## N-terminal acetyltransferase B complex catalytic subunit NAT3 (NAT3) in Saccharomyces cerevisiae [Q06504]

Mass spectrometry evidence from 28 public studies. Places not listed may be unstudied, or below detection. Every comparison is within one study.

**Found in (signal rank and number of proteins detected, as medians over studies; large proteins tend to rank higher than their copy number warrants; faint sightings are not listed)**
  cultured cells — #2400 of 3800 (26 studies, middle half 1900 to 2700)

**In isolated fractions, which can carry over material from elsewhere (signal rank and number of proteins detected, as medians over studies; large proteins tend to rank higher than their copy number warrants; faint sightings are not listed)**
  cultured cells, carbonate-washed membranes — #800 of 2900 (1 study)

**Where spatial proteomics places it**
  cytosol — yeast cells

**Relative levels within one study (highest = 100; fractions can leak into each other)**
  fractions of cultured cells: carbonate-washed membranes 100, crude membranes 65, whole 39, ER membranes, Rtn1 immunoisolation 13
  fractions of cultured cells: 6,000 g pellet 100, 78,000 g pellet 76, 3,000 g pellet 57, 12,000 g pellet 55, down to cytosol 17

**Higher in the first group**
  42 °C for 60 min vs 25 °C, Hsf1-depleted Msn2/4-deleted cells — Saccharomyces cerevisiae cells — 2.4x (n=3)

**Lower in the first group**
  prior heat shock vs no heat shock, 1 h glucose starvation — haploid Saccharomyces cerevisiae cells grown in SCD medium — 1.7x (n=4)